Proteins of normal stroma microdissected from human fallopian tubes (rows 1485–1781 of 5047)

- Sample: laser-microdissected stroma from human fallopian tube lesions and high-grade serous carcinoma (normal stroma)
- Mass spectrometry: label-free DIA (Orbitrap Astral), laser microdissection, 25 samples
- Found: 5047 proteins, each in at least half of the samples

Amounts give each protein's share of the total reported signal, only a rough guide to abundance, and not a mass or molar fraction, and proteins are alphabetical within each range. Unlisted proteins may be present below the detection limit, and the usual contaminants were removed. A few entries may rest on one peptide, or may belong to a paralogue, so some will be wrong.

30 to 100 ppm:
- A2ML1 – Alpha-2-macroglobulin-like protein 1
- AAMDC – Mth938 domain-containing protein
- ABCF1 – ATP-binding cassette sub-family F member 1
- ACADS – Short-chain specific acyl-CoA dehydrogenase, mitochondrial
- ACIN1 – Apoptotic chromatin condensation inducer in the nucleus
- ACLY – ATP-citrate synthase
- ACO1 – Cytoplasmic aconitate hydratase
- ACSL1 – Long-chain-fatty-acid--CoA ligase 1
- ACTL6A – Actin-like protein 6A
- ACTR1B – Beta-centractin
- ACY1 – Aminoacylase-1
- ADAR – Double-stranded RNA-specific adenosine deaminase
- ADGRA2 – Adhesion G protein-coupled receptor A2
- AFDN – Afadin
- AIMP2 – Aminoacyl tRNA synthase complex-interacting multifunctional protein 2
- AK4 – Adenylate kinase 4, mitochondrial
- ALDH16A1 – Aldehyde dehydrogenase family 16 member A1
- ANKFY1 – Rabankyrin-5
- ANP32E – Acidic leucine-rich nuclear phosphoprotein 32 family member E
- AP2A2 – AP-2 complex subunit alpha-2
- APEH – Acylamino-acid-releasing enzyme
- APOC2 – Apolipoprotein C-II
- APOO – MICOS complex subunit MIC26
- ARFIP1 – Arfaptin-1
- ARGLU1 – Arginine and glutamate-rich protein 1
- ARMC10 – Armadillo repeat-containing protein 10
- ARPC1A – Actin-related protein 2/3 complex subunit 1A
- ATP5ME – ATP synthase F(0) complex subunit e, mitochondrial
- BACC1 – BPTF-associated chromatin complex component 1
- BAZ1B – Tyrosine-protein kinase BAZ1B
- BCAS2 – Pre-mRNA-splicing factor SPF27
- BTF3L4 – Transcription factor BTF3 homolog 4
- C6 – Complement component C6
- CA2 – Carbonic anhydrase 2
- CACYBP – Calcyclin-binding protein
- CARHSP1 – Calcium-regulated heat-stable protein 1
- CAST – Calpastatin
- CBX3 – Chromobox protein homolog 3
- CCDC6 – Coiled-coil domain-containing protein 6
- CD55 – Complement decay-accelerating factor
- CDC73 – Parafibromin
- CENPV – Centromere protein V
- CFL2 – Cofilin-2
- CHMP2A – Charged multivesicular body protein 2a
- CISD2 – CDGSH iron-sulfur domain-containing protein 2
- CLIC2 – Chloride intracellular channel protein 2
- CMPK2 – UMP-CMP kinase 2, mitochondrial
- COA3 – Cytochrome c oxidase assembly factor 3 homolog, mitochondrial
- COPE – Coatomer subunit epsilon
- COPS7A – COP9 signalosome complex subunit 7a
- COQ10B – Coenzyme Q-binding protein COQ10 homolog B, mitochondrial
- CPSF7 – Cleavage and polyadenylation specificity factor subunit 7
- CPT2 – Carnitine O-palmitoyltransferase 2, mitochondrial
- CPXM1 – Probable carboxypeptidase X1
- CREBRF – CREB3 regulatory factor
- CRYAB – Alpha-crystallin B chain
- CTNNB1 – Catenin beta-1
- CUL3 – Cullin-3
- DBI – Acyl-CoA-binding protein
- DBNL – Drebrin-like protein
- DDX24 – ATP-dependent RNA helicase DDX24
- DDX42 – ATP-dependent RNA helicase DDX42
- DDX46 – Probable ATP-dependent RNA helicase DDX46
- DEK – Protein DEK
- DLAT – Dihydrolipoyllysine-residue acetyltransferase component of pyruvate dehydrogenase complex, mitochondrial
- DLG1 – Disks large homolog 1
- DNAJB1 – DnaJ homolog subfamily B member 1
- DOCK1 – Dedicator of cytokinesis protein 1
- DOLPP1 – Dolichyldiphosphatase 1
- DPM1 – Dolichol-phosphate mannosyltransferase subunit 1
- DTD1 – D-aminoacyl-tRNA deacylase 1
- DYNLRB1 – Dynein light chain roadblock-type 1
- EBP – 3-beta-hydroxysteroid-Delta(8),Delta(7)-isomerase
- EEA1 – Early endosome antigen 1
- EFEMP1 – EGF-containing fibulin-like extracellular matrix protein 1
- EIF2S3B – Eukaryotic translation initiation factor 2 subunit 3B
- EIF3E – Eukaryotic translation initiation factor 3 subunit E
- EIF3G – Eukaryotic translation initiation factor 3 subunit G
- EIF4G1 – Eukaryotic translation initiation factor 4 gamma 1
- EIF4G2 – Eukaryotic translation initiation factor 4 gamma 2
- EIF5A – Eukaryotic translation initiation factor 5A-1
- EMILIN2 – EMILIN-2
- EML2 – Echinoderm microtubule-associated protein-like 2
- ENDOD1 – Endonuclease domain-containing 1 protein
- ENY2 – Transcription and mRNA export factor ENY2
- EPB41L1 – Band 4.1-like protein 1
- EPS8L2 – Epidermal growth factor receptor kinase substrate 8-like protein 2
- ERG28 – Ergosterol biosynthetic protein 28 homolog
- EXOC7 – Exocyst complex component 7
- FABP5 – Fatty acid-binding protein 5
- FAF2 – FAS-associated factor 2
- FAHD1 – Oxaloacetate tautomerase FAHD1, mitochondrial
- FCGBP – IgGFc-binding protein
- FERMT3 – Fermitin family homolog 3
- FH – Fumarate hydratase, mitochondrial
- FKBP7 – Peptidyl-prolyl cis-trans isomerase FKBP7
- FLII – Protein flightless-1 homolog
- FLOT1 – Flotillin-1
- FLOT2 – Flotillin-2
- FNBP1L – Formin-binding protein 1-like
- FREM2 – FRAS1-related extracellular matrix protein 2
- GAR1 – H/ACA ribonucleoprotein complex subunit 1
- GBP2 – Guanylate-binding protein 2
- GCLC – Glutamate--cysteine ligase catalytic subunit
- GFPT1 – Glutamine--fructose-6-phosphate aminotransferase [isomerizing] 1
- GFUS – GDP-L-fucose synthase
- GGH – Gamma-glutamyl hydrolase
- GLRX3 – Glutaredoxin-3
- GNPDA1 – Glucosamine-6-phosphate deaminase 1
- GNS – N-acetylglucosamine-6-sulfatase
- GOT1 – Aspartate aminotransferase, cytoplasmic
- GPAA1 – GPI-anchor transamidase component GPAA1
- GPS1 – COP9 signalosome complex subunit 1
- GSDMA – Gasdermin-A
- GSS – Glutathione synthetase
- GSTM1 – Glutathione S-transferase Mu 1
- GYS1 – Glycogen [starch] synthase, muscle
- H3-3A – Histone H3.3
- HDGFL2 – Hepatoma-derived growth factor-related protein 2
- HIBCH – 3-hydroxyisobutyryl-CoA hydrolase, mitochondrial
- HINT2 – Adenosine 5'-monophosphoramidase HINT2
- HLA-B – HLA class I histocompatibility antigen, B alpha chain
- HMGB2 – High mobility group protein B2
- HNMT – Histamine N-methyltransferase
- HNRNPCL3/HNRNPCL1/HNRNPCL4 – Heterogeneous nuclear ribonucleoprotein C-like 3
- HNRNPH2 – Heterogeneous nuclear ribonucleoprotein H2
- HNRNPUL1 – Heterogeneous nuclear ribonucleoprotein U-like protein 1
- HPCAL1 – Hippocalcin-like protein 1
- HSD17B8 – (3R)-3-hydroxyacyl-CoA dehydrogenase
- HTRA2 – Serine protease HTRA2, mitochondrial
- IFI16 – Gamma-interferon-inducible protein 16
- IGKJ5 – Immunoglobulin kappa joining 5
- IGKV1-5 – Immunoglobulin kappa variable 1-5
- IGKV2-24 – Immunoglobulin kappa variable 2-24
- IGLV3-9 – Immunoglobulin lambda variable 3-9
- IGLV9-49 – Immunoglobulin lambda variable 9-49
- IPO5 – Importin-5
- IST1 – IST1 homolog
- ITGA7 – Integrin alpha-7
- ITGB2 – Integrin beta-2
- ITGB5 – Integrin beta-5
- ITIH3 – Inter-alpha-trypsin inhibitor heavy chain H3
- KPNA4 – Importin subunit alpha-3
- KRTCAP2 – Dolichyl-diphosphooligosaccharide--protein glycosyltransferase subunit KCP2
- KTN1 – Kinectin
- KYAT3 – Kynurenine--oxoglutarate transaminase 3
- LAMA2 – Laminin subunit alpha-2
- LAMC2 – Laminin subunit gamma-2
- LAMTOR3 – Ragulator complex protein LAMTOR3
- LAMTOR4 – Ragulator complex protein LAMTOR4
- LCLAT1 – Lysocardiolipin acyltransferase 1
- LCN2 – Neutrophil gelatinase-associated lipocalin
- LGALS9B/LGALS9C – Galectin-9B
- LIN7C – Protein lin-7 homolog C
- LLGL1 – Lethal(2) giant larvae protein homolog 1
- LRRC17 – Leucine-rich repeat-containing protein 17
- LRRFIP2 – Leucine-rich repeat flightless-interacting protein 2
- LSM8 – U6 snRNA-associated Sm-like protein LSm8
- LYN – Tyrosine-protein kinase Lyn
- MAN2C1 – Alpha-mannosidase 2C1
- MAP1B – Microtubule-associated protein 1B
- MAP4K4 – Mitogen-activated protein kinase kinase kinase kinase 4
- MAPK14 – Mitogen-activated protein kinase 14
- MARCKS – Myristoylated alanine-rich C-kinase substrate
- MAST2 – Microtubule-associated serine/threonine-protein kinase 2
- MBOAT7 – Membrane-bound acylglycerophosphatidylinositol O-acyltransferase MBOAT7
- MCAM – Cell surface glycoprotein MUC18
- METAP2 – Methionine aminopeptidase 2
- MICAL1 – [F-actin]-monooxygenase MICAL1
- MXRA8 – Matrix remodeling-associated protein 8
- MYG1 – MYG1 exonuclease
- NAAA – N-acylethanolamine-hydrolyzing acid amidase
- NAB2 – NGFI-A-binding protein 2
- NCSTN – Nicastrin
- NDRG1 – Protein NDRG1
- NDUFB8 – NADH dehydrogenase [ubiquinone] 1 beta subcomplex subunit 8, mitochondrial
- NDUFS2 – NADH dehydrogenase [ubiquinone] iron-sulfur protein 2, mitochondrial
- NDUFS5 – NADH dehydrogenase [ubiquinone] iron-sulfur protein 5
- NDUFV1 – NADH dehydrogenase [ubiquinone] flavoprotein 1, mitochondrial
- NELFE – Negative elongation factor E
- NIPSNAP3A – Protein NipSnap homolog 3A
- NPNT – Nephronectin
- NPTN – Neuroplastin
- NSUN2 – RNA cytosine C(5)-methyltransferase NSUN2
- NTPCR – Cancer-related nucleoside-triphosphatase
- NUDT3 – Diphosphoinositol polyphosphate phosphohydrolase 1
- NUMBL – Numb-like protein
- NUP98 – Nuclear pore complex protein Nup98-Nup96
- OCIAD1 – OCIA domain-containing protein 1
- P4HA1 – Prolyl 4-hydroxylase subunit alpha-1
- PAGE5 – P antigen family member 5
- PAICS – Bifunctional phosphoribosylaminoimidazole carboxylase/phosphoribosylaminoimidazole succinocarboxamide synthetase
- PBXIP1 – Pre-B-cell leukemia transcription factor-interacting protein 1
- PDCD5 – Programmed cell death protein 5
- PDE4DIP – Myomegalin
- PDXP – Chronophin
- PFDN2 – Prefoldin subunit 2
- PGR – Progesterone receptor
- PICALM – Phosphatidylinositol-binding clathrin assembly protein
- PIGS – GPI-anchor transamidase component PIGS
- PLPP3 – Phospholipid phosphatase 3
- PMVK – Phosphomevalonate kinase
- PNN – Pinin
- PNPO – Pyridoxine-5'-phosphate oxidase
- PPME1 – Protein phosphatase methylesterase 1
- PPP2R2A – Serine/threonine-protein phosphatase 2A 55 kDa regulatory subunit B alpha isoform
- PROS1 – Vitamin K-dependent protein S
- PRPF19 – Pre-mRNA-processing factor 19
- PRXL2A – Peroxiredoxin-like 2A
- PSAP – Prosaposin
- PSMB10 – Proteasome subunit beta type-10
- PSMB5 – Proteasome subunit beta type-5
- PSMD12 – 26S proteasome non-ATPase regulatory subunit 12
- PSMD13 – 26S proteasome non-ATPase regulatory subunit 13
- PSMD6 – 26S proteasome non-ATPase regulatory subunit 6
- PSMD7 – 26S proteasome non-ATPase regulatory subunit 7
- PSMD8 – 26S proteasome non-ATPase regulatory subunit 8
- PSPH – Phosphoserine phosphatase
- PTGFRN – Prostaglandin F2 receptor negative regulator
- PTPRS – Receptor-type tyrosine-protein phosphatase S
- PXDN – Peroxidasin homolog
- QTRT1 – Queuine tRNA-ribosyltransferase catalytic subunit 1
- RAB13 – Ras-related protein Rab-13
- RABL6 – Rab-like protein 6
- RAE1 – mRNA export factor RAE1
- RAI14 – Ankycorbin
- RBMS1 – RNA-binding motif, single-stranded-interacting protein 1
- RDH11 – Retinol dehydrogenase 11
- RDX – Radixin
- RER1 – Protein RER1
- RHOA – Transforming protein RhoA
- RNASET2 – Ribonuclease T2
- RO60 – RNA-binding protein RO60
- RPS11 – Small ribosomal subunit protein uS17
- RPS17 – Small ribosomal subunit protein eS17
- S100P – Protein S100-P
- SCRIB – Protein scribble homolog
- SCRN2 – Secernin-2
- SEC13 – Protein SEC13 homolog
- SEC23IP – SEC23-interacting protein
- SERPINA12 – Serpin A12
- SF1 – Splicing factor 1
- SF3A3 – Splicing factor 3A subunit 3
- SFRP1 – Secreted frizzled-related protein 1
- SGCD – Delta-sarcoglycan
- SKIC3 – Superkiller complex protein 3
- SKP1 – S-phase kinase-associated protein 1
- SLC25A13 – Electrogenic aspartate/glutamate antiporter SLC25A13, mitochondrial
- SMAD5 – Mothers against decapentaplegic homolog 5
- SMARCA5 – SWI/SNF-related matrix-associated actin-dependent regulator of chromatin subfamily A member 5
- SNRPA – U1 small nuclear ribonucleoprotein A
- SNX25 – Sorting nexin-25
- SON – Protein SON
- SSBP1 – Single-stranded DNA-binding protein, mitochondrial
- SSC5D – Soluble scavenger receptor cysteine-rich domain-containing protein SSC5D
- SSH3 – Protein phosphatase Slingshot homolog 3
- SSR3 – Translocon-associated protein subunit gamma
- STAT6 – Signal transducer and activator of transcription 6
- STRAP – Serine-threonine kinase receptor-associated protein
- STUB1 – E3 ubiquitin-protein ligase CHIP
- STX4 – Syntaxin-4
- SVIL – Supervillin
- TBC1D9B – TBC1 domain family member 9B
- TCEA1 – Transcription elongation factor A protein 1
- TEX10 – Testis-expressed protein 10
- TKFC – Triokinase/FMN cyclase
- TM9SF3 – Transmembrane 9 superfamily member 3
- TMA7 – Translation machinery-associated protein 7
- TMED1 – Transmembrane emp24 domain-containing protein 1
- TMEM119 – Transmembrane protein 119
- TMEM205 – Transmembrane protein 205
- TMX1 – Thioredoxin-related transmembrane protein 1
- TOMM22 – Mitochondrial import receptor subunit TOM22 homolog
- TOMM70 – Mitochondrial import receptor subunit TOM70
- TPM2 – Tropomyosin beta chain
- TRADD – Tumor necrosis factor receptor type 1-associated DEATH domain protein
- TRIOBP – TRIO and F-actin-binding protein
- TSN – Translin
- TYMP – Thymidine phosphorylase
- UBA3 – NEDD8-activating enzyme E1 catalytic subunit
- UBR4 – E3 ubiquitin-protein ligase UBR4
- UQCRB – Cytochrome b-c1 complex subunit 7
- USO1 – General vesicular transport factor p115
- VAMP2 – Vesicle-associated membrane protein 2
- VDAC3 – Non-selective voltage-gated ion channel VDAC3
- VPS13C – Intermembrane lipid transfer protein VPS13C
- VPS26B – Vacuolar protein sorting-associated protein 26B
- WASHC5 – WASH complex subunit 5
- WDR7 – WD repeat-containing protein 7
- WDR86 – WD repeat-containing protein 86
- WIPF1 – WAS/WASL-interacting protein family member 1
- WNK2 – Serine/threonine-protein kinase WNK2
- XPC – DNA repair protein complementing XP-C cells
- YKT6 – Synaptobrevin homolog YKT6
- ZC3H4 – Zinc finger CCCH domain-containing protein 4
- ZC3HAV1 – Zinc finger CCCH-type antiviral protein 1
- ZNF512 – Zinc finger protein 512